## GB1/RHD3-type G domain-containing protein (LOC100714630), Cavia porcellus [A0A286XB91]

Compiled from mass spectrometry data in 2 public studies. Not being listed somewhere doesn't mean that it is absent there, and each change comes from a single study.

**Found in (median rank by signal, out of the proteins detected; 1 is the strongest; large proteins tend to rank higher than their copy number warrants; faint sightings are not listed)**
choroid | no. 2600 of 6700 (1 study)
sclera | no. 3300 of 6100 (1 study)

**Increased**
aortic constriction plus isoproterenol heart failure vs sham control, in left ventricle free wall of guinea pig hearts: 1.5-fold (n=4)